**Hypoxia versus normoxia in wild-type mouse T cells: protein changes (rows 1–184 of 552)**

Wild-type mouse T cells kept under hypoxia were compared with the same cells at normal oxygen. Low oxygen is typical of the tumour interior. The study reports that it causes protein-folding stress in the endoplasmic reticulum of T cells and expansion of ER sheets.

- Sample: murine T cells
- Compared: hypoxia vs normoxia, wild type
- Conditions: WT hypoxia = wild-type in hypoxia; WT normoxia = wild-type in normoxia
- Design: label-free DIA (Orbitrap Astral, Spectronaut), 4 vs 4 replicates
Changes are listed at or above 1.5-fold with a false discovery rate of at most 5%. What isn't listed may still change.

Of 7439 proteins tested, 394 were higher and 158 lower in “WT hypoxia” than in “WT normoxia”.

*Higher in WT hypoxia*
- Epcam – Epithelial cell adhesion molecule	8.9x, 4/4 agree, q=0.02
- F13a1 – Coagulation factor XIII A chain	8.3x, 4/4 agree, q=0.05
- Tgm2 – Protein-glutamine gamma-glutamyltransferase 2	7.9x, 4/4 agree, q=4e-05
- Scin – Scinderin	7.3x, 4/4 agree, q=0.004
- Procr – Endothelial protein C receptor	6.5x, 4/4 agree, q=0.008
- Clec12a – C-type lectin domain family 12 member A	6.3x, 4/4 agree, q=0.006
- Gsta1 – Glutathione S-transferase A1	6.1x, 4/4 agree, q=0.05
- Fscn1 – Fascin	5.5x, 4/4 agree, q=0.0001
- Ifng – Interferon gamma	5.3x, 4/4 agree, q=0.004
- Rhoq – Rho-related GTP-binding protein RhoQ	4.9x, 4/4 agree, q=0.04
- Me1 – NADP-dependent malic enzyme	4.9x, 4/4 agree, q=0.004
- Lad1 – Ladinin-1	4.8x, 4/4 agree, q=0.02
- Tjp1 – Tight junction protein 1	4.7x, 4/4 agree, q=0.01
- Tp53 – Cellular tumor antigen p53	4.6x, 4/4 agree, q=0.008
- Bst1 – ADP-ribosyl cyclase/cyclic ADP-ribose hydrolase 2	4.2x, 4/4 agree, q=0.03
- Lta – Lymphotoxin-alpha	4.2x, 4/4 agree, q=0.02
- Ctnnb1 – Catenin beta-1	4.1x, 4/4 agree, q=0.004
- Cd69 – Early activation antigen CD69	4x, 4/4 agree, q=0.02
- Stx11 – Syntaxin-11	3.9x, 4/4 agree, q=0.03
- Plxdc2 – Plexin domain-containing protein 2	3.9x, 4/4 agree, q=0.03
- Clec2i – C-type lectin domain family 2 member I	3.8x, 4/4 agree, q=0.03
- Mboat2 – Membrane-bound glycerophospholipid O-acyltransferase 2	3.8x, 4/4 agree, q=0.006
- P2rx7 – P2X purinoceptor 7	3.8x, 4/4 agree, q=0.02
- Slc2a3 – Solute carrier family 2, facilitated glucose transporter member 3	3.8x, 4/4 agree, q=0.02
- Nfia – Nuclear factor 1 A-type	3.7x, 4/4 agree, q=0.009
- Kit – Mast/stem cell growth factor receptor Kit	3.7x, 4/4 agree, q=0.008
- Cd38 – ADP-ribosyl cyclase/cyclic ADP-ribose hydrolase 1	3.7x, 4/4 agree, q=0.02
- Ephx1 – Epoxide hydrolase 1	3.6x, 4/4 agree, q=0.01
- Spp1 – Osteopontin	3.6x, 4/4 agree, q=0.01
- Ggt1 – Glutathione hydrolase 1 proenzyme	3.6x, 4/4 agree, q=0.02
- Icam1 – Intercellular adhesion molecule 1	3.6x, 4/4 agree, q=0.01
- Cxcr4 – C-X-C chemokine receptor type 4	3.5x, 4/4 agree, q=0.04
- Cd160 – CD160 antigen	3.5x, 4/4 agree, q=0.01
- Dnm1 – Dynamin-1	3.5x, 4/4 agree, q=0.009
- Cd80 – T-lymphocyte activation antigen CD80	3.4x, 4/4 agree, q=0.02
- Basp1 – Brain acid soluble protein 1	3.3x, 4/4 agree, q=0.01
- Sccpdh – Saccharopine dehydrogenase-like oxidoreductase	3.3x, 4/4 agree, q=0.008
- Tnfrsf26 – Tumor necrosis factor receptor superfamily member 26	3.3x, 4/4 agree, q=0.01
- Upp1 – Uridine phosphorylase 1	3.3x, 4/4 agree, q=0.004
- Enpp5 – Ectonucleotide pyrophosphatase/phosphodiesterase family member 5	3.3x, 4/4 agree, q=0.007
- Lag3 – Lymphocyte activation gene 3 protein	3.3x, 4/4 agree, q=0.02
- Pgap1 – GPI inositol-deacylase	3.3x, 4/4 agree, q=0.01
- St3gal1 – CMP-N-acetylneuraminate-beta-galactosamide-alpha-2,3-sialyltransferase 1	3.2x, 4/4 agree, q=0.03
- Ppp1r3g – Protein phosphatase 1 regulatory subunit 3G	3.2x, 4/4 agree, q=0.009
- Spred2 – Sprouty-related, EVH1 domain-containing protein 2	3.2x, 4/4 agree, q=0.03
- Tnfsf11 – Tumor necrosis factor ligand superfamily member 11	3.2x, 4/4 agree, q=0.02
- Gstt1 – Glutathione S-transferase theta-1	3.2x, 4/4 agree, q=0.006
- Q1RMK2 – (Bos taurus) IGHM protein	3.2x, 4/4 agree, q=0.006
- Smox – Spermine oxidase	3.2x, 4/4 agree, q=0.03
- Ckap4 – Cytoskeleton-associated protein 4	3.1x, 4/4 agree, q=0.05
- Nr4a3 – Nuclear receptor subfamily 4 group A member 3	3.1x, 4/4 agree, q=0.05
- Havcr2 – Hepatitis A virus cellular receptor 2 homolog	3.1x, 4/4 agree, q=0.01
- P2rx4 – P2X purinoceptor 4	3.1x, 4/4 agree, q=0.007
- Tent5a – Terminal nucleotidyltransferase 5A	3.1x, 4/4 agree, q=0.01
- Ggt7 – Glutathione hydrolase 7	3.1x, 4/4 agree, q=0.02
- Prf1 – Perforin-1	3.1x, 4/4 agree, q=0.004
- Ccdc126 – Coiled-coil domain-containing protein 126	3x, 4/4 agree, q=0.03
- Cd68 – Macrosialin	3x, 4/4 agree, q=0.009
- Ccr5 – C-C chemokine receptor type 5	3x, 4/4 agree, q=0.02
- Mtch1 – Mitochondrial carrier homolog 1	3x, 4/4 agree, q=0.05
- Ccr7 – C-C chemokine receptor type 7	2.9x, 4/4 agree, q=0.04
- Cd244 – Natural killer cell receptor 2B4	2.9x, 4/4 agree, q=0.03
- Mpzl2 – Myelin protein zero-like protein 2	2.9x, 4/4 agree, q=0.03
- Sncb – Beta-synuclein	2.9x, 4/4 agree, q=0.03
- Tmem63a – Mechanosensitive cation channel TMEM63A	2.9x, 4/4 agree, q=0.02
- Fndc3a – Fibronectin type-III domain-containing protein 3A	2.8x, 4/4 agree, q=0.007
- Slc2a1 – Solute carrier family 2, facilitated glucose transporter member 1	2.8x, 4/4 agree, q=0.03
- Gpr171 – G-protein coupled receptor 171	2.8x, 4/4 agree, q=0.03
- Slc16a3 – Monocarboxylate transporter 4	2.8x, 4/4 agree, q=0.03
- Hmox1 – Heme oxygenase 1	2.8x, 4/4 agree, q=0.008
- Ablim2 – Actin-binding LIM protein 2	2.8x, 4/4 agree, q=0.04
- Fam234a – Protein FAM234A	2.8x, 4/4 agree, q=0.05
- Itgb3 – Integrin beta-3	2.8x, 4/4 agree, q=0.02
- Serpine2 – Glia-derived nexin	2.8x, 4/4 agree, q=0.03
- Hspa1a – Heat shock 70 kDa protein 1A	2.7x, 4/4 agree, q=0.02
- Enpp4 – Bis(5'-adenosyl)-triphosphatase enpp4	2.7x, 4/4 agree, q=0.008
- Ece1 – Endothelin-converting enzyme 1	2.7x, 4/4 agree, q=0.04
- Itgav – Integrin alpha-V	2.7x, 4/4 agree, q=0.02
- Nrp1 – Neuropilin-1	2.7x, 4/4 agree, q=0.03
- Entpd1 – Ectonucleoside triphosphate diphosphohydrolase 1	2.7x, 4/4 agree, q=0.02
- Hsd11b1 – 11-beta-hydroxysteroid dehydrogenase 1	2.7x, 4/4 agree, q=0.01
- Galnt6 – Polypeptide N-acetylgalactosaminyltransferase 6	2.6x, 4/4 agree, q=0.01
- Prnp – Major prion protein	2.6x, 4/4 agree, q=0.03
- Sorl1 – Sortilin-related receptor	2.6x, 4/4 agree, q=0.03
- Slc35a1 – CMP-sialic acid transporter	2.6x, 4/4 agree, q=0.03
- Tmem62 – Transmembrane protein 62	2.6x, 4/4 agree, q=0.03
- Pkp4 – Plakophilin-4	2.6x, 4/4 agree, q=0.02

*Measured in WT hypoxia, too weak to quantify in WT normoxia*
- Fn1 – Fibronectin	4/4 replicates
- Slc30a9 – Proton-coupled zinc antiporter SLC30A9, mitochondrial	4/4 replicates
- Cd200 – OX-2 membrane glycoprotein	4/4 replicates
- Ephb2 – Ephrin type-B receptor 2	4/4 replicates
- Adgrg1 – Adhesion G-protein coupled receptor G1	4/4 replicates
- Atp1b1 – Sodium/potassium-transporting ATPase subunit beta-1	4/4 replicates
- Il1r2 – Interleukin-1 receptor type 2	4/4 replicates
- Tmem119 – Transmembrane protein 119	4/4 replicates
- Aldh1l2 – Mitochondrial 10-formyltetrahydrofolate dehydrogenase	4/4 replicates
- Gpc1 – Glypican-1	4/4 replicates
- Gpx3 – Glutathione peroxidase 3	4/4 replicates

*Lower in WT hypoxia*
- Pts – 6-pyruvoyl tetrahydrobiopterin synthase	4.2x, 2/2 agree, q=0.006
- Eif5a2 – Eukaryotic translation initiation factor 5A-2	3.6x, 3/3 agree, q=0.02
- Cnrip1 – CB1 cannabinoid receptor-interacting protein 1	3.2x, 4/4 agree, q=0.02
- Ctla2b – Protein CTLA-2-beta	3.1x, 4/4 agree, q=0.03
- Ssna1 – Microtubule nucleation factor SSNA1	2.8x, 4/4 agree, q=0.01
- Cox6b1 – Cytochrome c oxidase subunit 6B1	2.7x, 4/4 agree, q=0.02
- Stxbp1 – Syntaxin-binding protein 1	2.5x, 4/4 agree, q=0.01
- Cdkn2b – Cyclin-dependent kinase 4 inhibitor B	2.5x, 3/3 agree, q=0.05
- Pde6d – Retinal rod rhodopsin-sensitive cGMP 3',5'-cyclic phosphodiesterase subunit delta	2.4x, 4/4 agree, q=0.03
- Lrrc20 – Leucine-rich repeat-containing protein 20	2.3x, 4/4 agree, q=0.03
- Cox6a1 – Cytochrome c oxidase subunit 6A1, mitochondrial	2.3x, 4/4 agree, q=0.04
- Cript – Cysteine-rich PDZ-binding protein	2.3x, 4/4 agree, q=0.007
- Mvd – Diphosphomevalonate decarboxylase	2.3x, 4/4 agree, q=0.004
- Plin3 – Perilipin-3	2.2x, 4/4 agree, q=0.009
- Acp5 – Tartrate-resistant acid phosphatase type 5	2.2x, 4/4 agree, q=0.008
- Gpld1 – Phosphatidylinositol-glycan-specific phospholipase D	2.2x, 4/4 agree, q=0.02
- Bid – BH3-interacting domain death agonist	2.2x, 4/4 agree, q=0.008
- Hmces – Abasic site processing protein HMCES	2.2x, 4/4 agree, q=0.01
- D8Ertd738e – Leydig cell tumor 10 kDa protein homolog	2.2x, 4/4 agree, q=0.02
- Ndufs5 – NADH dehydrogenase [ubiquinone] iron-sulfur protein 5	2.2x, 4/4 agree, q=0.01
- Zfand5 – AN1-type zinc finger protein 5	2.2x, 4/4 agree, q=0.04
- Enah – Protein enabled homolog	2.1x, 4/4 agree, q=0.01
- Dbi – Acyl-CoA-binding protein	2.1x, 4/4 agree, q=0.02
- Cmpk2 – UMP-CMP kinase 2, mitochondrial	2x, 4/4 agree, q=0.05
- Nadsyn1 – Glutamine-dependent NAD(+) synthetase	2x, 4/4 agree, q=0.02
- Coa5 – Cytochrome c oxidase assembly factor 5	2x, 4/4 agree, q=0.04
- H1-1 – Histone H1.1	2x, 4/4 agree, q=0.009
- Fads2 – Acyl-CoA 6-desaturase	2x, 4/4 agree, q=0.01
- Idh1 – Isocitrate dehydrogenase [NADP] cytoplasmic	1.9x, 4/4 agree, q=0.006
- H2bc21 – Histone H2B type 2-E	1.9x, 4/4 agree, q=0.05
- Map1lc3b – Microtubule-associated protein 1 light chain 3 beta	1.9x, 4/4 agree, q=0.01
- Batf3 – Basic leucine zipper transcriptional factor ATF-like 3	1.9x, 4/4 agree, q=0.04
- Tsr3 – 18S rRNA aminocarboxypropyltransferase	1.9x, 4/4 agree, q=0.05
- Fdps – Farnesyl pyrophosphate synthase	1.9x, 4/4 agree, q=0.009
- Slx9 – Ribosome biogenesis protein SLX9 homolog	1.9x, 4/4 agree, q=0.03
- Ube2r2 – Ubiquitin-conjugating enzyme E2 R2	1.9x, 4/4 agree, q=0.02
- Nedd8 – Ubiquitin-like protein NEDD8	1.9x, 4/4 agree, q=0.03
- Lmo4 – LIM domain transcription factor LMO4	1.9x, 4/4 agree, q=0.03
- Tmsb10 – Thymosin beta-10	1.9x, 4/4 agree, q=0.03
- Eef2k – Eukaryotic elongation factor 2 kinase	1.9x, 4/4 agree, q=0.03
- Q9CRW3 – UPF0538 protein C2orf76 homolog	1.9x, 4/4 agree, q=0.04
- Ccdc102a – Coiled-coil domain-containing protein 102A	1.9x, 4/4 agree, q=0.03
- Serf2 – Small EDRK-rich factor 2	1.8x, 4/4 agree, q=0.006
- Acsl3 – Fatty acid CoA ligase Acsl3	1.8x, 4/4 agree, q=0.04
- Hdac5 – Histone deacetylase 5	1.8x, 4/4 agree, q=0.02
- Niban2 – Protein Niban 2	1.8x, 4/4 agree, q=0.03
- Cuta – Protein CutA	1.8x, 4/4 agree, q=0.02
- Hsbp1 – Heat shock factor-binding protein 1	1.8x, 4/4 agree, q=0.02
- Satb1 – DNA-binding protein SATB1	1.8x, 4/4 agree, q=0.004
- Tipin – TIMELESS-interacting protein	1.8x, 4/4 agree, q=0.03
- Dck – Deoxycytidine kinase	1.8x, 4/4 agree, q=0.02
- Jpt2 – Jupiter microtubule associated homolog 2	1.8x, 4/4 agree, q=0.04
- Uap1l1 – UDP-N-acetylhexosamine pyrophosphorylase-like protein 1	1.8x, 4/4 agree, q=0.008
- Ptpn18 – Tyrosine-protein phosphatase non-receptor type 18	1.8x, 4/4 agree, q=0.04
- Wdtc1 – WD and tetratricopeptide repeats protein 1	1.8x, 4/4 agree, q=0.008
- Ifi203 – Interferon-activable protein 203	1.8x, 4/4 agree, q=0.02
- Swi5 – DNA repair protein SWI5 homolog	1.8x, 4/4 agree, q=0.03
- Ada – Adenosine deaminase	1.8x, 4/4 agree, q=0.03
- Gimap6 – GTPase IMAP family member 6	1.8x, 4/4 agree, q=0.03
- Tkfc – Triokinase/FMN cyclase	1.8x, 4/4 agree, q=0.008
- Bacc1 – BPTF-associated chromatin complex component 1	1.8x, 4/4 agree, q=0.04
- Rad23a – UV excision repair protein RAD23 homolog A	1.8x, 4/4 agree, q=0.01
- Cradd – Death domain-containing protein CRADD	1.8x, 4/4 agree, q=0.03
- Hdac7 – Histone deacetylase 7	1.8x, 4/4 agree, q=0.008
- Paox – Peroxisomal N(1)-acetyl-spermine/spermidine oxidase	1.8x, 4/4 agree, q=0.03
- Zfyve19 – Abscission/NoCut checkpoint regulator	1.8x, 4/4 agree, q=0.04
- Pdcd4 – Programmed cell death protein 4	1.8x, 4/4 agree, q=0.008
- Inpp4b – Type II inositol 3,4-bisphosphate 4-phosphatase	1.8x, 4/4 agree, q=0.006
- Tk1 – Thymidine kinase, cytosolic	1.7x, 4/4 agree, q=0.008
- Rnf181 – E3 ubiquitin-protein ligase RNF181	1.7x, 4/4 agree, q=0.05
- Oas3 – 2'-5'-oligoadenylate synthase 3	1.7x, 4/4 agree, q=0.006
- Tdp1 – Tyrosyl-DNA phosphodiesterase 1	1.7x, 4/4 agree, q=0.02
- Fcho1 – F-BAR domain only protein 1	1.7x, 4/4 agree, q=0.006
- Chchd7 – Coiled-coil-helix-coiled-coil-helix domain-containing protein 7	1.7x, 4/4 agree, q=0.04
- Rrm1 – Ribonucleoside-diphosphate reductase large subunit	1.7x, 4/4 agree, q=0.006
- Rcsd1 – CapZ-interacting protein	1.7x, 4/4 agree, q=0.02
- Tcf19 – Transcription factor 19-like protein	1.7x, 4/4 agree, q=0.03
- Recql4 – ATP-dependent DNA helicase Q4	1.7x, 4/4 agree, q=0.02
- Rabepk – Rab9 effector protein with kelch motifs	1.7x, 4/4 agree, q=0.006
- Rbks – Ribokinase	1.7x, 4/4 agree, q=0.01
- Dctpp1 – dCTP pyrophosphatase 1	1.7x, 4/4 agree, q=0.05
- Dda1 – DET1- and DDB1-associated protein 1	1.7x, 4/4 agree, q=0.03
- Asf1b – Histone chaperone ASF1B	1.7x, 4/4 agree, q=0.02
- Pik3r2 – Phosphatidylinositol 3-kinase regulatory subunit beta	1.7x, 4/4 agree, q=0.04
- Chfr – E3 ubiquitin-protein ligase CHFR	1.7x, 4/4 agree, q=0.03
- Znf593 – Zinc finger protein 593	1.7x, 4/4 agree, q=0.05

The hypoxia-responsive glucose transporter GLUT3 (Slc2a3), transglutaminase 2 and activation-linked proteins such as interferon gamma, lymphotoxin-alpha and CD69 rise several-fold. Several respiratory chain subunits, including Cox6b1, Cox6a1 and Ndufs5, fall.